# NAD(P) transhydrogenase, mitochondrial (Nnt), Mus musculus [Q61941] (entries 1 to 168 of 337)

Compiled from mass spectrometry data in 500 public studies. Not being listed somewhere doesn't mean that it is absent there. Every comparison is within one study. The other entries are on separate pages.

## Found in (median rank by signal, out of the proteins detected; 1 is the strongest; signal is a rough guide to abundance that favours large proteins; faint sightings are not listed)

• cardiomyocytes [rank 30 of 3900 (2 studies, 24 to 37)]
• glomerulus [rank 49 of 4200 (3 studies, 20 to 900)]
• heart [rank 64 of 3400 (35 studies, middle half 32 to 150)]
• heart left ventricle [rank 52 of 2200 (4 studies, 29 to 80)]
• heart infarct border zone [rank 72 of 2900 (1 study)]
• left atrium [rank 100 of 5500 (1 study)]
• submandibular gland [rank 92 of 3900 (1 study)]
• right atrium [rank 120 of 5500 (1 study)]
• muscle [rank 94 of 3500 (1 study)]
• diaphragm [rank 150 of 6100 (1 study)]
• hepatocytes [rank 170 of 6600 (3 studies, 40 to 2000)]
• extensor digitorum longus muscle [rank 93 of 1600 (1 study)]
• cortical astrocytes [rank 220 of 6500 (1 study)]
• pancreatic islets [rank 230 of 7000 (4 studies, 170 to 520)]
• flexor digitorum brevis muscle [rank 110 of 1700 (1 study)]
• B16-F10 cells [rank 250 of 7400 (1 study)]
• soleus muscle [rank 150 of 2400 (5 studies, 20 to 1100)]
• glomeruli [rank 300 of 9700 (1 study)]
• embryo head [rank 260 of 7400 (1 study)]
• EpH4 cells [rank 130 of 1800 (1 study)]
• kidney [rank 230 of 5700 (21 studies, middle half 95 to 600)]
• skeletal muscle fibers [rank 120 of 1200 (2 studies, 71 to 160)]
• kidney (Mus musculus with Mouse kidney parvovirus) [rank 160 of 2100 (1 study)]
• Y1 cells [rank 200 of 3400 (1 study)]
• B16 cells [rank 280 of 5600 (1 study)]
• sublingual gland [rank 240 of 3900 (1 study)]
• kidney tubules [rank 300 of 6100 (2 studies, 170 to 420)]
• triceps brachii muscle [rank 180 of 2000 (1 study)]
• kidney glomerulus [rank 370 of 8800 (1 study)]
• ML-1 cells [rank 360 of 7000 (1 study)]
• LLC cells [rank 320 of 5500 (1 study)]
• preosteoclasts [rank 320 of 5600 (1 study)]
• mesangial cells [rank 260 of 3500 (1 study)]
• NSC-34 cells [rank 360 of 6300 (1 study)]
• kidney cortex [rank 200 of 1700 (1 study)]
• N9 microglia [rank 400 of 6300 (1 study)]
• superior mesenteric artery [rank 250 of 2400 (1 study)]
• prefrontal cortex [rank 410 of 6200 (3 studies, 380 to 1100)]
• skeletal muscle [rank 350 of 3300 (11 studies, middle half 140 to 630)]
• glomerular endothelial cells [rank 380 of 4000 (1 study)]
• hepatoma cells [rank 590 of 8600 (1 study)]
• Hoxb8-FL cells [rank 320 of 2600 (1 study)]
• frontal cortex [rank 470 of 5400 (2 studies, 390 to 550)]
• distal colon [rank 520 of 6000 (1 study)]
• aortic root [rank 340 of 2400 (1 study)]
• liver [rank 450 of 4400 (64 studies, middle half 220 to 700)]
• fibroblasts [rank 560 of 6400 (2 studies, 320 to 800)]
• small intestine [rank 510 of 5200 (3 studies, 320 to 520)]
• lymph node T cells [rank 610 of 7000 (1 study)]
• tibialis anterior muscle [rank 320 of 1900 (3 studies, 310 to 630)]
• ear dermis [rank 350 of 2000 (1 study)]
• lung fibroblasts [rank 670 of 7100 (1 study)]
• proximal colon [rank 620 of 5900 (1 study)]
• B cells [rank 600 of 5500 (2 studies, 510 to 700)]
• brainstem [rank 480 of 3300 (1 study)]
• intestinal crypts [rank 520 of 3800 (2 studies, 430 to 620)]
• pancreas [rank 450 of 2700 (3 studies, 58 to 560)]
• cancer-associated fibroblasts [rank 640 of 5500 (1 study)]
• large intestine [rank 740 of 7300 (1 study)]
• type II pneumocytes [rank 350 of 1600 (1 study)]
• bone marrow monocytes [rank 560 of 4100 (1 study)]
• gastrocnemius muscle [rank 530 of 3400 (3 studies, 370 to 820)]
• back skin dermis [rank 400 of 1900 (1 study)]
• ileum [rank 590 of 3800 (2 studies, 560 to 620)]
• MH22a cells [rank 760 of 6300 (1 study)]
• olfactory bulb [rank 670 of 4800 (2 studies, 620 to 710)]
• stomach [rank 860 of 7700 (3 studies, 330 to 860)]
• podocytes [rank 730 of 5500 (2 studies, 190 to 1300)]
• striatum [rank 720 of 5200 (6 studies, 300 to 1400)]
• blood basophils [rank 610 of 3700 (1 study)]
• primary hepatocytes [rank 710 of 4900 (2 studies, 430 to 980)]
• intestinal organoids [rank 700 of 4600 (1 study)]
• lung [rank 740 of 5000 (16 studies, middle half 560 to 1300)]
• lung neutrophils [rank 670 of 4000 (2 studies, 280 to 1100)]
• bEnd.3 cells [rank 790 of 5300 (2 studies, 610 to 970)]
• C2C12 myotubes [rank 660 of 3700 (4 studies, 440 to 1500)]
• small intestine epithelium [rank 710 of 4200 (2 studies, 520 to 900)]
• astrocytes [rank 810 of 5500 (1 study)]
• LM3 cells [rank 830 of 5800 (1 study)]
• GT1-7 cells [rank 690 of 3700 (1 study)]
• cortical GFP-negative cells [rank 710 of 3900 (2 studies, 610 to 810)]
• aorta [rank 740 of 4200 (2 studies, 620 to 860)]
• cortex [rank 860 of 5400 (2 studies, 780 to 950)]
• forepaw [rank 700 of 3500 (1 study)]
• tenocytes [rank 930 of 6200 (1 study)]
• neural retina [rank 870 of 5300 (1 study)]
• spinal cord stem cell cultures [rank 840 of 4900 (1 study)]
• blood progenitor cells [rank 1100 of 8300 (1 study)]
• preMegE bone marrow progenitors [rank 800 of 4200 (1 study)]
• embryonic fibroblasts [rank 1000 of 6400 (14 studies, middle half 650 to 2400)]
• MutuDC cells [rank 1000 of 6400 (1 study)]
• back skin [rank 760 of 3600 (1 study)]
• right ventricle [rank 890 of 4800 (4 studies, 57 to 1600)]
• calvarial osteoblasts [rank 900 of 4800 (1 study)]
• TtT/GF cells [rank 580 of 2000 (1 study)]
• liver endothelial cells [rank 840 of 4100 (1 study)]
• Neuro-2a cells [rank 980 of 5200 (4 studies, 870 to 1100)]
• NIH-3T3 cells [rank 950 of 4900 (7 studies, 300 to 970)]
• gastric epithelial cells [rank 900 of 4400 (1 study)]
• ventral tegmental area [rank 560 of 1700 (1 study)]
• brain [rank 1100 of 6000 (18 studies, middle half 690 to 1500)]
• medial prefrontal cortex [rank 680 of 2400 (1 study)]
• bone marrow neutrophils [rank 820 of 3400 (1 study)]
• NCU10K cells [rank 840 of 3600 (1 study)]
• colon (Mus musculus with Citrobacter rodentium) [rank 970 of 4700 (1 study)]
• MIN6 cells [rank 1100 of 5600 (2 studies, 640 to 1500)]
• lacrimal gland [rank 550 of 1500 (1 study)]
• preCFU-E bone marrow progenitors [rank 960 of 4400 (1 study)]
• hippocampus [rank 960 of 4300 (20 studies, middle half 700 to 1300)]
• bone marrow pro/pre-B cells [rank 940 of 4200 (1 study)]
• visceral adipose tissue [rank 1200 of 6300 (2 studies, 1100 to 1300)]
• cardiac endothelial cells [rank 690 of 2100 (1 study)]
• IMG microglial cells [rank 1300 of 7700 (2 studies, 880 to 1800)]
• alveolar type 2 cells [rank 950 of 3700 (1 study)]
• E0771 cells [rank 1200 of 6000 (1 study)]
• spleen [rank 1400 of 7800 (8 studies, middle half 750 to 2100)]
• testis [rank 1100 of 4800 (6 studies, 230 to 2700)]
• lung tumor [rank 1200 of 5000 (2 studies, 820 to 1500)]
• synovial fluid cells [rank 920 of 3100 (1 study)]
• 3T3-L1 adipocytes [rank 910 of 3000 (1 study)]
• epididymal white adipose tissue [rank 1100 of 4400 (3 studies, 430 to 1300)]
• gonadal adipose tissue [rank 1400 of 6400 (1 study)]
• neural stem cells [rank 1000 of 3600 (2 studies, 470 to 1600)]
• bone marrow-derived macrophages [rank 1400 of 6200 (5 studies, 930 to 4200)]
• Hoxb8-derived macrophages [rank 1200 of 5100 (2 studies, 910 to 1600)]
• colon [rank 990 of 3300 (4 studies, 690 to 1300)]
• mixed forebrain culture [rank 1000 of 3300 (1 study)]
• dorsal root ganglion [rank 1700 of 8800 (2 studies, 1600 to 1700)]
• bone marrow [rank 1200 of 4400 (2 studies, 850 to 1500)]
• dentate gyrus [rank 1200 of 4700 (1 study)]
• subcutaneous adipose tissue [rank 1400 of 6200 (2 studies, 1300 to 1600)]
• mIMCD-3 cells [rank 1300 of 5100 (2 studies, 930 to 1700)]
• KP-1 cells [rank 1100 of 3600 (1 study)]
• cerebellum [rank 1100 of 3600 (7 studies, 600 to 1600)]
• jejunum [rank 1300 of 4500 (4 studies, 560 to 1300)]
• spinal cord [rank 1100 of 3300 (3 studies, 490 to 1500)]
• left ventricle [rank 1400 of 4800 (5 studies, 60 to 1700)]
• cortical neurons [rank 1500 of 6000 (3 studies, 820 to 1800)]
• osteoclasts [rank 1200 of 3400 (1 study)]
• primary myoblasts [rank 1300 of 4100 (1 study)]
• BV-2 cells [rank 1600 of 6100 (4 studies, 1000 to 3000)]
• Purkinje cells [rank 1000 of 2600 (1 study)]
• iKras PDAC cells [rank 1500 of 5100 (1 study)]
• mini-oocytes [rank 1600 of 6000 (1 study)]
• Hepa 1-6 cells [rank 1800 of 7800 (1 study)]
• microglia [rank 1400 of 4200 (6 studies, 310 to 3900)]
• Hoxb8-derived neutrophils [rank 1300 of 3900 (1 study)]
• cultured hippocampal neurons [rank 1400 of 4400 (1 study)]
• CD4+ T cells [rank 1800 of 7100 (5 studies, 320 to 5300)]
• MEF cells [rank 1500 of 5100 (1 study)]
• subcutaneous white adipose tissue [rank 1700 of 6100 (1 study)]
• Ba/F3 cells [rank 1500 of 4900 (3 studies, 1300 to 1700)]
• pancreatic cancer cells [rank 1800 of 7100 (1 study)]
• intestine [rank 1900 of 7800 (2 studies, 1500 to 2400)]
• head [rank 1700 of 5800 (1 study)]
• small cell lung cancer cells [rank 1700 of 5700 (1 study)]
• C2C12 cells [rank 1800 of 6100 (2 studies, 1500 to 2000)]
• cerebral microvessels [rank 1100 of 2300 (1 study)]
• AML12 cells [rank 1500 of 4100 (3 studies, 420 to 1600)]
• sciatic nerve [rank 1600 of 5200 (2 studies, 1400 to 1900)]
• J774A.1 cells [rank 1800 of 5900 (1 study)]
• BMA3.1A7 cells [rank 1700 of 5500 (1 study)]
• cortical projection neurons [rank 880 of 1400 (1 study)]
• Hoxb8 progenitor cells [rank 1700 of 4800 (1 study)]
• KPK cells [rank 1500 of 3700 (1 study)]
• kidney medullary cells [rank 1600 of 4200 (1 study)]
• Th2 cells [rank 2100 of 7200 (2 studies, 1800 to 2400)]
• thymus [rank 2300 of 7900 (2 studies, 1400 to 3200)]